## Chlorocebus sabaeus 2-hydroxyacyl-CoA lyase 1 (HACL1) [A0A0D9RCM7]

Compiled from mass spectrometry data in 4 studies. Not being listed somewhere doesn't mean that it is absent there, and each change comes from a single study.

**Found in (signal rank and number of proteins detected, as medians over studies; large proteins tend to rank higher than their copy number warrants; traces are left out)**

- Vero E6 cells; rank 2500 of 5100 (2 studies, 2000 to 3000)
- Vero E6 cells (Chlorocebus sabaeus with Severe acute respiratory syndrome coronavirus 2); rank 2400 of 4400 (3 studies, 1400 to 3000)
- COS-7 cells; rank 4000 of 7900 (1 study)